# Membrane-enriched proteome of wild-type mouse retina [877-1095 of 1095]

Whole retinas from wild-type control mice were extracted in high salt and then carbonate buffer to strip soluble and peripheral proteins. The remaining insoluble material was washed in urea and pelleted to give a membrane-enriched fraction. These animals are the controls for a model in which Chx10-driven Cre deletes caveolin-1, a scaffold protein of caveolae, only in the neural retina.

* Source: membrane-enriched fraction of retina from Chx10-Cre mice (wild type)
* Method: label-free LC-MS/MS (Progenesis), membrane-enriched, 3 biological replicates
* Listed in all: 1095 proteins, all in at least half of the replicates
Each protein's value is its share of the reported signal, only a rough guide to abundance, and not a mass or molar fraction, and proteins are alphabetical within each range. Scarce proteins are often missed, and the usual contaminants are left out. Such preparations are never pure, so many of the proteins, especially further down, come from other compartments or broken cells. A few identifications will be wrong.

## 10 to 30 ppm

| symbol | protein id | description |
| --- | --- | --- |
| Abhd14b | ENSMUSP00000128746 | MGI Symbol |
| Acadm | P45952 | Medium-chain specific acyl-CoA dehydrogenase, mitochondrial |
| Acot11 | ENSMUSP00000069636 | MGI Symbol |
| Actn1 | Q7TPR4 | Alpha-actinin-1 |
| Adpgk | ENSMUSP00000026266 | MGI Symbol |
| Adprh | P54923 | ADP-ribosylhydrolase ARH1 |
| Ago2 | Q8CJG0 | Protein argonaute-2 |
| Aifm1 | Q9Z0X1 | Apoptosis-inducing factor 1, mitochondrial |
| Aimp2 | Q8R010 | Aminoacyl tRNA synthase complex-interacting multifunctional protein 2 |
| Akr1b1 | P45376 | Aldo-keto reductase family 1 member B1 |
| Aldh18a1 | Q9Z110 | Delta-1-pyrroline-5-carboxylate synthase |
| Ano2 | ENSMUSP00000049368 | MGI Symbol |
| Anp32a | O35381 | Acidic leucine-rich nuclear phosphoprotein 32 family member A |
| Arfgap2 | Q99K28 | ADP-ribosylation factor GTPase-activating protein 2 |
| Arfip2 | Q8K221 | Arfaptin-2 |
| As3mt | Q91WU5 | Arsenite methyltransferase |
| Atp9a | O70228 | Probable phospholipid-transporting ATPase IIA |
| Baz1b | Q9Z277 | Tyrosine-protein kinase BAZ1B |
| Bin1 | O08539 | Myc box-dependent-interacting protein 1 |
| Blvra | Q9CY64 | Biliverdin reductase A |
| Cacna2d1 | O08532 | Voltage-dependent calcium channel subunit alpha-2/delta-1 |
| Cad | B2RQC6 | Multifunctional protein CAD |
| Cap1 | P40124 | Adenylyl cyclase-associated protein 1 |
| Cbx3 | ENSMUSP00000031862 | MGI Symbol |
| Chchd6 | Q91VN4 | MICOS complex subunit Mic25 |
| Clasp1 | ENSMUSP00000042266 | MGI Symbol |
| Cnn3 | Q9DAW9 | Calponin-3 |
| Cnot1 | ENSMUSP00000063565 | MGI Symbol |
| Copb2 | O55029 | Coatomer subunit beta' |
| Cops2 | P61202 | COP9 signalosome complex subunit 2 |
| Cops3 | O88543 | COP9 signalosome complex subunit 3 |
| Cops4 | O88544 | COP9 signalosome complex subunit 4 |
| Coro2b | Q8BH44 | Coronin-2B |
| Cryba1 | ENSMUSP00000077693 | MGI Symbol |
| Ctnna1 | P26231 | Catenin alpha-1 |
| Diras1 | Q91Z61 | GTP-binding protein Di-Ras1 |
| Dis3 | Q9CSH3 | Exosome complex exonuclease RRP44 |
| Dlst | Q9D2G2 | Dihydrolipoyllysine-residue succinyltransferase component of 2-oxoglutarate dehydrogenase complex, mitochondrial |
| Dmd | P11531 | Dystrophin |
| Dnm2 | ENSMUSP00000128240 | MGI Symbol |
| Eif2s3x | Q9Z0N1 | Eukaryotic translation initiation factor 2 subunit 3, X-linked |
| Eif4g2 | ENSMUSP00000102277 | MGI Symbol |
| Eif4g3 | ENSMUSP00000081232 | MGI Symbol |
| Elavl3 | Q60900 | ELAV-like protein 3 |
| Elmod1 | Q3V1U8 | ELMO domain-containing protein 1 |
| ENSMUSP00000023718 | ENSMUSP00000023718 |  |
| Epb4.1l3 | ENSMUSP00000024843 | MGI Symbol |
| Epb41l5 | Q8BGS1 | Band 4.1-like protein 5 |
| Ephb2 | P54763 | Ephrin type-B receptor 2 |
| Ergic1 | Q9DC16 | Endoplasmic reticulum-Golgi intermediate compartment protein 1 |
| FAM120A | Q6A0A9 | Constitutive coactivator of PPAR-gamma-like protein 1 |
| Fen1 | ENSMUSP00000025651 | MGI Symbol |
| Fh | P97807 | Fumarate hydratase, mitochondrial |
| Glud1 | P26443 | Glutamate dehydrogenase 1, mitochondrial |
| Gmps | Q3THK7 | GMP synthase [glutamine-hydrolyzing] |
| Gnai1 | B2RSH2 | Guanine nucleotide-binding protein G(i) subunit alpha-1 |
| Gps1 | ENSMUSP00000101749 | MGI Symbol |
| Grm6 | Q5NCH9 | Metabotropic glutamate receptor 6 |
| H3c1 | P68433 | Histone H3.1 |
| Hccs | P53702 | Holocytochrome c-type synthase |
| Hgs | ENSMUSP00000026900 | MGI Symbol |
| Hip1r | Q9JKY5 | Huntingtin-interacting protein 1-related protein |
| Hnrnpa1 | ENSMUSP00000042658 | MGI Symbol |
| Hnrnpd | Q60668 | Heterogeneous nuclear ribonucleoprotein D0 |
| Hnrnpr | ENSMUSP00000081239 | MGI Symbol |
| Hnrnpul1 | Q8VDM6 | Heterogeneous nuclear ribonucleoprotein U-like protein 1 |
| Hras | Q61411 | GTPase HRas |
| Hsd17b8 | P50171 | (3R)-3-hydroxyacyl-CoA dehydrogenase |
| Hspa4 | ENSMUSP00000020630 | MGI Symbol |
| Hspa9 | P38647 | Stress-70 protein, mitochondrial |
| Htt | ENSMUSP00000078945 | MGI Symbol |
| Idh1 | ENSMUSP00000027087 | MGI Symbol |
| Idh2 | P54071 | Isocitrate dehydrogenase [NADP], mitochondrial |
| Impdh1 | P50096 | Inosine-5'-monophosphate dehydrogenase 1 |
| Isoc2a | P85094 | Isochorismatase domain-containing protein 2A |
| Kif21a | ENSMUSP00000066911 | MGI Symbol |
| Lamc1 | ENSMUSP00000027752 | MGI Symbol |
| Lta4h | P24527 | Leukotriene A-4 hydrolase |
| Luc7l2 | Q7TNC4 | Putative RNA-binding protein Luc7-like 2 |
| Map2 | P20357 | Microtubule-associated protein 2 |
| Mapk3 | Q63844 | Mitogen-activated protein kinase 3 |
| Mapre2 | Q8R001 | Microtubule-associated protein RP/EB family member 2 |
| Mecp2 | Q9Z2D6 | Methyl-CpG-binding protein 2 |
| Mif | P34884 | Macrophage migration inhibitory factor |
| Myo5c | ENSMUSP00000042229 | MGI Symbol |
| Nefm | ENSMUSP00000022638 | MGI Symbol |
| Nf1 | Q04690 | Neurofibromin |
| Npepps | Q11011 | Puromycin-sensitive aminopeptidase |
| Oxct1 | Q9D0K2 | Succinyl-CoA:3-ketoacid coenzyme A transferase 1, mitochondrial |
| Oxr1 | Q4KMM3 | Oxidation resistance protein 1 |
| Pdcd6 | P12815 | Programmed cell death protein 6 |
| Pdhx | Q8BKZ9 | Pyruvate dehydrogenase protein X component, mitochondrial |
| Pdxp | P60487 | Chronophin |
| Pex5l | ENSMUSP00000077353 | MGI Symbol |
| Pfn1 | P62962 | Profilin-1 |
| Pgm1 | Q9D0F9 | Phosphoglucomutase-1 |
| Phyhipl | Q8BGT8 | Phytanoyl-CoA hydroxylase-interacting protein-like |
| Pip5k1c | ENSMUSP00000038225 | MGI Symbol |
| Ppfia4 | ENSMUSP00000027729 | MGI Symbol |
| Ppp1r7 | Q3UM45 | Protein phosphatase 1 regulatory subunit 7 |
| Ppp3cb | ENSMUSP00000125630 | MGI Symbol |
| Prkaca | P05132 | cAMP-dependent protein kinase catalytic subunit alpha |
| Prkce | P16054 | Protein kinase C epsilon type |
| Prpf6 | Q91YR7 | Pre-mRNA-processing factor 6 |
| Psmc3 | ENSMUSP00000002171 | MGI Symbol |
| Ptges3 | Q9R0Q7 | Prostaglandin E synthase 3 |
| Qars1 | Q8BML9 | Glutamine--tRNA ligase |
| Rab27b | Q99P58 | Ras-related protein Rab-27B |
| Rab2b | P59279 | Ras-related protein Rab-2B |
| Rab35 | Q6PHN9 | Ras-related protein Rab-35 |
| Rab4b | Q91ZR1 | Ras-related protein Rab-4B |
| Rap1gds1 | E9Q912 | Rap1 GTPase-GDP dissociation stimulator 1 |
| Rgs6 | ENSMUSP00000021642 | MGI Symbol |
| Rnpep | ENSMUSP00000073962 | MGI Symbol |
| RO60 | O08848 | RNA-binding protein Ro60 |
| Rp1 | P56716 | Oxygen-regulated protein 1 |
| Rps10 | P63325 | Small ribosomal subunit protein eS10 |
| Rtcb | Q99LF4 | RNA-splicing ligase RtcB homolog |
| Scamp3 | O35609 | Secretory carrier-associated membrane protein 3 |
| Sdha | Q8K2B3 | Succinate dehydrogenase [ubiquinone] flavoprotein subunit, mitochondrial |
| Sec31a | ENSMUSP00000049381 | MGI Symbol |
| Septin6 | Q9R1T4 | Septin-6 |
| Sgpl1 | Q8R0X7 | Sphingosine-1-phosphate lyase 1 |
| Slc25a10 | Q9QZD8 | Mitochondrial dicarboxylate carrier |
| Slc25a23 | Q6GQS1 | Mitochondrial adenyl nucleotide antiporter SLC25A23 |
| Slc4a1 | P04919 | Band 3 anion transport protein |
| Slc6a6 | O35316 | Sodium- and chloride-dependent taurine transporter |
| Smug1 | Q6P5C5 | Single-strand selective monofunctional uracil DNA glycosylase |
| Snap47 | Q8R570 | Synaptosomal-associated protein 47 |
| Snd1 | Q78PY7 | Staphylococcal nuclease domain-containing protein 1 |
| Snrpa | Q62189 | U1 small nuclear ribonucleoprotein A |
| Spcs2 | Q9CYN2 | Signal peptidase complex subunit 2 |
| Srp68 | Q8BMA6 | Signal recognition particle subunit SRP68 |
| Srrt | ENSMUSP00000043123 | MGI Symbol |
| Sugp2 | Q8CH09 | SURP and G-patch domain-containing protein 2 |
| Syn1 | ENSMUSP00000037545 | MGI Symbol |
| Syn2 | Q64332 | Synapsin-2 |
| Sypl1 | O09117 | Synaptophysin-like protein 1 |
| Tln1 | P26039 | Talin-1 |
| Tmem237 | Q3V0J1 | Transmembrane protein 237 |
| Tmem30a | Q8VEK0 | Cell cycle control protein 50A |
| U2surp | Q6NV83 | U2 snRNP-associated SURP motif-containing protein |
| Ube2m | P61082 | NEDD8-conjugating enzyme Ubc12 |
| Ubxn6 | Q99PL6 | UBX domain-containing protein 6 |
| Usp7 | ENSMUSP00000087880 | MGI Symbol |
| Usp9x | ENSMUSP00000086716 | MGI Symbol |
| Xpo5 | Q924C1 | Exportin-5 |
| Yme1l1 | O88967 | ATP-dependent zinc metalloprotease YME1L1 |
| Zfr | ENSMUSP00000022814 | MGI Symbol |

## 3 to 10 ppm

| gene name | accession | protein |
| --- | --- | --- |
| Arfgef1 | G3X9K3 | Brefeldin A-inhibited guanine nucleotide-exchange protein 1 |
| Atp2c1 | Q80XR2 | Calcium-transporting ATPase type 2C member 1 |
| Capn2 | O08529 | Calpain-2 catalytic subunit |
| Ccdc127 | Q3TC33 | Coiled-coil domain-containing protein 127 |
| Clint1 | ENSMUSP00000070982 | MGI Symbol |
| Cntnap1 | O54991 | Contactin-associated protein 1 |
| Col4a5 | ENSMUSP00000033630 | MGI Symbol |
| Dclk1 | Q9JLM8 | Serine/threonine-protein kinase DCLK1 |
| Ddx39a | Q8VDW0 | ATP-dependent RNA helicase DDX39A |
| Fkbp4 | P30416 | Peptidyl-prolyl cis-trans isomerase FKBP4 |
| Fry | E9Q8I9 | Protein furry homolog |
| Fxr1 | Q61584 | RNA-binding protein FXR1 |
| Fyco1 | Q8VDC1 | FYVE and coiled-coil domain-containing protein 1 |
| Gbf1 | Q6DFZ1 | Golgi-specific brefeldin A-resistance guanine nucleotide exchange factor 1 |
| Gnl1 | P36916 | Guanine nucleotide-binding protein-like 1 |
| Hkdc1 | Q91W97 | Hexokinase HKDC1 |
| Hs2st1 | Q8R3H7 | Heparan sulfate 2-O-sulfotransferase 1 |
| Hyou1 | Q9JKR6 | Hypoxia up-regulated protein 1 |
| Igsf21 | Q7TNR6 | Immunoglobulin superfamily member 21 |
| Iqsec3 | Q3TES0 | IQ motif and SEC7 domain-containing protein 3 |
| Kars1 | Q99MN1 | Lysine--tRNA ligase |
| Kif5c | P28738 | Kinesin heavy chain isoform 5C |
| Lama5 | Q61001 | Laminin subunit alpha-5 |
| Lin7a | Q8JZS0 | Protein lin-7 homolog A |
| Map4 | P27546 | Microtubule-associated protein 4 |
| Mtap4 | ENSMUSP00000131285 | MGI Symbol |
| Nbea | Q9EPN1 | Neurobeachin |
| Numa1 | E9Q7G0 | Nuclear mitotic apparatus protein 1 |
| Pacsin1 | Q61644 | Protein kinase C and casein kinase substrate in neurons protein 1 |
| Pde6c | Q91ZQ1 | Cone cGMP-specific 3',5'-cyclic phosphodiesterase subunit alpha' |
| Pi4ka | ENSMUSP00000036162 | MGI Symbol |
| Plec | Q9QXS1 | Plectin |
| Prps1 | Q9D7G0 | Ribose-phosphate pyrophosphokinase 1 |
| Rab6b | P61294 | Ras-related protein Rab-6B |
| Rnmt | Q9D0L8 | mRNA cap guanine-N(7) methyltransferase |
| Rptor | ENSMUSP00000026671 | MGI Symbol |
| Sept8 | ENSMUSP00000104612 | MGI Symbol |
| Slc12a6 | Q924N4 | Solute carrier family 12 member 6 |
| Slc25a35 | ENSMUSP00000018884 | MGI Symbol |
| Slc4a7 | ENSMUSP00000058313 | MGI Symbol |
| Smc1a | Q9CU62 | Structural maintenance of chromosomes protein 1A |
| Smpd2 | O70572 | Sphingomyelin phosphodiesterase 2 |
| Spnb1 | ENSMUSP00000021458 | MGI Symbol |
| Supt5h | O55201 | Transcription elongation factor SPT5 |
| Tmem41b | Q8K1A5 | Transmembrane protein 41B |
| Uqcrq | Q9CQ69 | Cytochrome b-c1 complex subunit 8 |
| Xrn2 | Q9DBR1 | 5'-3' exoribonuclease 2 |

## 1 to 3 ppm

| symbol | accession | protein name |
| --- | --- | --- |
| Abcb4 | P21440 | Phosphatidylcholine translocator ABCB4 |
| Agrn | ENSMUSP00000071229 | MGI Symbol |
| Arfgef2 | A2A5R2 | Brefeldin A-inhibited guanine nucleotide-exchange protein 2 |
| Bsn | O88737 | Protein bassoon |
| Cask | O70589 | Peripheral plasma membrane protein CASK |
| Cdkn2aip | ENSMUSP00000043713 | MGI Symbol |
| Ctnna2 | Q61301 | Catenin alpha-2 |
| Epb41l2 | O70318 | Band 4.1-like protein 2 |
| Gna11 | P21278 | Guanine nucleotide-binding protein subunit alpha-11 |
| Kif5b | Q61768 | Kinesin-1 heavy chain |
| Lrba | ENSMUSP00000080857 | MGI Symbol |
| Mtap1a | ENSMUSP00000092223 | MGI Symbol |
| Mtcl3 | Q6NZL0 | Microtubule cross-linking factor 3 |
| Ppp3ca | P63328 | Protein phosphatase 3 catalytic subunit alpha |
| Scgn | Q91WD9 | Secretagogin |
| Septin4 | P28661 | Septin-4 |
| Slc24a3 | ENSMUSP00000079897 | MGI Symbol |
| Vamp3 | P63024 | Vesicle-associated membrane protein 3 |
| Wdfy1 | ENSMUSP00000095291 | MGI Symbol |

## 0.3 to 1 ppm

| gene | accession |
| --- | --- |
| Ccar1 | Q8CH18 |
| Spef2 | Q8C9J3 |

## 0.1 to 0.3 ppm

| gene | accession | protein |
| --- | --- | --- |
| Cpne6 | Q9Z140 | Copine-6 |
| Ogdhl | ENSMUSP00000022480 | MGI Symbol |